**Proteins co-purifying with SBP-FLAG-tagged UTP6 from procyclic Trypanosoma brucei, compared with a GFP-SBP-FLAG control**

UTP6 is a conserved component of the small-subunit (SSU) processome, the large nucleolar particle that assembles on pre-ribosomal RNA early in making the 40S ribosomal subunit. Here, the endogenous UTP6 gene of procyclic (insect-stage) Trypanosoma brucei was tagged with SBP-FLAG, and the protein was purified with anti-FLAG beads. The comparison is with cells expressing GFP carrying the same tag, so proteins that bind the beads or the tag nonspecifically can be set aside.

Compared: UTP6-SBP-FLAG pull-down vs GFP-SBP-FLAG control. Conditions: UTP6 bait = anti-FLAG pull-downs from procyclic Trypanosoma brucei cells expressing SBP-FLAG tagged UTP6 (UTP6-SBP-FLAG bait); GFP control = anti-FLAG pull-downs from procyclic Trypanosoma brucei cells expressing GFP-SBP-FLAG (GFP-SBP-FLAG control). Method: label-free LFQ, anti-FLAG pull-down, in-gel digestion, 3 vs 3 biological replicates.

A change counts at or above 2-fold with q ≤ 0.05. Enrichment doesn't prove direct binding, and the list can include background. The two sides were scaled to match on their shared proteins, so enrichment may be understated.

Of 95 proteins compared, 48 were enriched.

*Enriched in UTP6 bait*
gene	description	fold	replicates agreeing
Tb427_100109500	hypothetical protein, conserved	130x	3/3
Tb427_110104200	S-adenosyl-L-homocysteine hydrolase/S-adenosyl-L-homocysteine hydrolase, NAD binding domain/D-isomer specific 2-h	3.3x	3/3
Tb427_000655100	Retrotransposon hot spot protein, putative	3.1x	3/3
Tb427_000272200	Retrotransposon hot spot protein, putative	2.9x	3/3
Tb427_100025300	Elongation factor Tu GTP binding domain/Elongation factor Tu domain 2/Elongation factor Tu C-terminal domain cont	2.2x	3/3

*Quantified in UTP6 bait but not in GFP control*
gene	description	replicates detected
Tb427_090089300	U3 small nucleolar RNA-associated protein 6, putative	3/3
Tb427_100117900	hypothetical protein, conserved	3/3
Tb427_070080300	Microtubule binding/Kinesin motor domain containing protein, putative	3/3
Tb427_050052200	hypothetical protein, conserved	3/3
Tb427_110008700	WD domain, G-beta repeat/Anaphase-promoting complex subunit 4 WD40 domain/Utp13 specific WD40 associated domain c	3/3
Tb427_050031700	Domain of unknown function (DUF1726)/Helicase/GNAT acetyltransferase 2/Possible tRNA binding domain containing pr	3/3
Tb427_090017400	hypothetical protein, conserved	3/3
Tb427_100138900	Nrap protein domain 3/Nrap protein nucleotidyltransferase domain 4/Nrap protein PAP/OAS1-like domain 5, putative	3/3
Tb427_110090400	hypothetical protein, conserved	3/3
Tb427_110098500	AARP2CN (NUC121) domain/40S ribosome biogenesis protein Tsr1 and BMS1 C-terminal, putative	3/3
Tb427_080012100	hypothetical protein, conserved	3/3
Tb427_060050600	hypothetical protein, conserved	3/3
Tb427_020012600	Nop14-like family, putative	3/3
Tb427_050015700	Tetratricopeptide repeat/TPR repeat, putative	3/3
Tb427_100151600	Utp14 protein, putative	3/3
Tb427_020019500	Phosphoenolpyruvate carboxykinase, putative	3/3
Tb427_110088000	Sas10/Utp3/C1D family/Sas10 C-terminal domain containing protein, putative	3/3
Tb427_100042500	Down-regulated in metastasis, putative	3/3
Tb427_110120100	PQQ-like domain/Anaphase-promoting complex subunit 4 WD40 domain/WD domain, G-beta repeat/Utp21 specific WD40 ass	3/3
Tb427_070047600	WD domain, G-beta repeat/Dip2/Utp12 Family, putative	3/3
Tb427_080029200	WD domain, G-beta repeat/BING4CT (NUC141) domain containing protein, putative	3/3
Tb427_110031000	hypothetical protein, conserved	3/3
Tb427_090025500	Rab-GTPase-TBC domain containing protein, putative	3/3
Tb427_070009900	hypothetical protein, conserved	3/3
Tb427_050038000	Kelch motif/Protein kinase domain/Protein tyrosine kinase, putative	3/3
Tb427_100063300	hypothetical protein, conserved	3/3
Tb427_060020200	hypothetical protein, conserved	3/3
Tb427_030051400	hypothetical protein, conserved	3/3
Tb427_010011300	hypothetical protein, conserved	3/3
Tb427_080022700	WD domain, G-beta repeat/UTP15 C terminal, putative	3/3
Tb427_030013200	hypothetical protein, conserved	3/3
Tb427_030038700	Mpp10 protein, putative	3/3
Tb427_100031600	WD domain, G-beta repeat, putative	3/3
Tb427_070010400	hypothetical protein, conserved	3/3
Tb427_100056400	ADP-ribosylation factor family/50S ribosome-binding GTPase/Signal recognition particle receptor beta subunit/Ras	3/3
Tb427_100018600	hypothetical protein, conserved	3/3
Tb427_100139800	WD domain, G-beta repeat/Dip2/Utp12 Family, putative	3/3
Tb427_100154900	hypothetical protein, conserved	3/3
Tb427_030033300	Phosphofructokinase, putative	3/3
Tb427_060009700	hypothetical protein, conserved	3/3
Tb427_080042500	NOP5NT (NUC127) domain/snoRNA binding domain, fibrillarin, putative	3/3
Tb427_000713200	Retrotransposon hot spot protein, putative	3/3
Tb427_080033200	hypothetical protein, conserved	3/3

The bait itself was detected only in the UTP6 purifications, as were several conserved early SSU assembly factors: a Nrap/UTP22-like protein, a Nop14-like protein, a NAT10/Kre33-like acetyltransferase-helicase and a Tsr1-like protein. Many of the other proteins that co-purify are conserved hypothetical proteins of unknown function, which makes them candidate assembly factors. Some abundant proteins, such as tubulins and pyruvate phosphate dikinase, were also higher and may reflect nonspecific binding rather than association with the processome.